Gbp10 Guanylate-binding protein 10 in Mus musculus

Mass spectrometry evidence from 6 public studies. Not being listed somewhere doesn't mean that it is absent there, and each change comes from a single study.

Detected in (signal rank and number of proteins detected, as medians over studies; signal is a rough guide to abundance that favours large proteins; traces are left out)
Th2 cells | no. 2100 of 7100 (1 study)
cerebrospinal fluid | no. 1800 of 2800 (1 study)
Th17 cells | no. 3700 of 6000 (1 study)

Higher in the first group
DSS colitis vs untreated, in FFPE colon tissue of mice: quantified only in DSS (n=3)
wild-type Citrobacter rodentium infection vs uninfected, in intestinal epithelial cells isolated from the colon of mice: 1.9-fold (n=2)

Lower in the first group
CD3/CD28 activation for 48 h vs non-stimulated, empty vector, in primary CD4+ T cells from mice transduced with an empty vector: 1.8-fold (n=4)